== Staphylococcus aureus nikA Nickel-binding protein NikA ==

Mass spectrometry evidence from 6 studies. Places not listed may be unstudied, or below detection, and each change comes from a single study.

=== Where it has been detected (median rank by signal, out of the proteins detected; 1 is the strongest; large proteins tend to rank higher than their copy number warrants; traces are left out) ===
- cultured cells [#920 of 1500 (3 studies, 740 to 1000)]

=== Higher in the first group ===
- Staphylococcus aureus NCTC 8325 cells grown in B medium; sorafenib-resistant isolate (3rd) vs wild type: 5.1-fold (n=4)
- ciprofloxacin-resistant Staphylococcus aureus (strain NCTC 8325 background) vs ciprofloxacin-sensitive Staphylococcus aureus (strain NCTC 8325 background); ciprofloxacin-resistant vs ciprofloxacin-sensitive strain, both in TSB medium: 2.8-fold (n=3)

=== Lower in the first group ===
- Staphylococcus aureus NCTC8325 cultures in Mueller-Hinton broth; stationary phase vs exponential phase: 2.7-fold (n=4)
- ciprofloxacin-resistant Staphylococcus aureus (strain NCTC 8325 background); A549 cell infection environment vs TSB medium: 1.5-fold (n=3)
- Staphylococcus aureus USA300 JE2 strains grown in Mueller-Hinton broth; monensin-resistant mutant 2 vs susceptible parent strain: 4.6-fold (n=2)
- Staphylococcus aureus USA300 JE2 strains grown in Mueller-Hinton broth; monensin-resistant mutant 3 vs susceptible parent strain: 1.9-fold (n=2)
- Staphylococcus aureus USA300 JE2 strains grown in Mueller-Hinton broth; monensin-resistant mutant 4 vs susceptible parent strain: 3.4-fold (n=2)